Title: uvrB – UvrABC system protein B in Escherichia coli [P0A8F8]

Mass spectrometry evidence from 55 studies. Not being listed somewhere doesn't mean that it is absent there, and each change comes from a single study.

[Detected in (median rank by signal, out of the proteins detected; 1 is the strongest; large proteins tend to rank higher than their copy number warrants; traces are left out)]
- cultured cells (Escherichia coli with Piromyces finnis)  no. 540 of 1600 (1 study)
- cultured cells (Escherichia coli with Escherichia virus T7)  no. 780 of 2700 (1 study)
- cultured cells  no. 810 of 1900 (48 studies, middle half 520 to 980)
- biofilm  no. 1100 of 2100 (2 studies, 710 to 1400)
- cultured cells (Escherichia coli with Escherichia phage hildybeyeler)  no. 1100 of 2400 (1 study)

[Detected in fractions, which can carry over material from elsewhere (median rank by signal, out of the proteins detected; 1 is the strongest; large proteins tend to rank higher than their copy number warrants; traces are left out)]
- culture medium (Escherichia phage lambda with Escherichia coli)  no. 97 of 1500 (1 study)
- cultured cells, OOPS interphase  no. 160 of 1100 (1 study)
- cultured cells, membrane vesicles, gradient fraction 10  no. 250 of 1100 (1 study)
- cultured cells, membrane vesicles  no. 300 of 1500 (1 study)
- cultured cells, membrane vesicles, gradient fraction 8  no. 400 of 2000 (1 study)
- cultured cells, membrane vesicles, gradient fraction 11  no. 430 of 1900 (1 study)
- cultured cells, membrane vesicles, gradient fraction 7  no. 480 of 2000 (1 study)
- cultured cells, membranes  no. 560 of 2000 (1 study)
- cultured cells, membrane vesicles, gradient fraction 6  no. 560 of 2000 (1 study)

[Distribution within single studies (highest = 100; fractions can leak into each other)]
- fractions of cultured cells: membrane vesicles 100, membrane vesicles, gradient fraction 8 94, membrane vesicles, gradient fraction 10 89, membrane vesicles, gradient fraction 11 80, down to membrane vesicles, gradient fraction 3 44

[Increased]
- uropathogenic Escherichia coli CFT073 cells grown in MOPS glucose minimal medium | fur deletion vs wild type, anaerobic growth | 1.7x (n=3)
- OOPS interphase (protein-RNA adducts) from UV-cross-linked Escherichia coli K-12 DH5α cells grown in M9LB medium | early stationary phase vs exponential phase | 1.4x (n=3)
- OOPS interphase (protein-RNA adducts) from UV-cross-linked Escherichia coli cells | RNase digestion vs no RNase | 2.8x (n=4)
- Escherichia coli ATCC 25922 cells grown in LB to early stationary phase | corramycin (0.125x MIC) vs DMSO | 2.1x (n=4)
- soluble fraction of E. coli delta metC cells grown in minimal medium to stationary phase | Resc4 expression vs natural metC expression | 1.7x (n=3)

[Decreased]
- Escherichia coli W3110 Δrha cells carrying a rhamnose-inducible expression vector, grown in LB | periplasmic hGH production (DsbA signal peptide) vs empty vector | quantified only in empty vector (n=3)
- Escherichia coli W3110 Δrha cells carrying a rhamnose-inducible expression vector, grown in LB | periplasmic hGH production (Hbp signal peptide) vs empty vector | 3.6x (n=3)
- Escherichia coli W3110 Δrha cells carrying a rhamnose-inducible expression vector, grown in LB | periplasmic hGH production (OmpA signal peptide) vs empty vector | 3.6x (n=3)
- Escherichia coli K-12 cells growing in LB | 90 min outgrowth vs stationary phase (0 min) | 2.2x (n=2)
- Escherichia coli K-12 MG1655 cells grown in Gutnick minimal medium and nitrogen-starved for 24 h | sdsR deletion vs wild type | 1.3x (n=3)
- Escherichia coli K-12 MG1655 cells grown in Gutnick minimal medium and nitrogen-starved for 24 h | hfq deletion vs wild type | 1.5x (n=3)
- Escherichia coli ATCC 25922 cultures in LB medium | recA deletion vs wild type, both treated with ciprofloxacin | 1.6x (n=6)
- Escherichia coli clinical isolate FI10 cultures in LB medium | recA deletion vs wild type, both treated with ciprofloxacin | 2x (n=6)
- engineered formatotrophic Escherichia coli K4 strains | evolved K4Me2 vs K4e parental strain | 1.9x (n=3)

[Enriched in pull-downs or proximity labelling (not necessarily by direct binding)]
- anti-FLAG pull-downs from formaldehyde-crosslinked Escherichia coli MG1655 cultures | RpoC-3xFLAG pull-down vs no-FLAG control pull-down | 3.2x (n=3)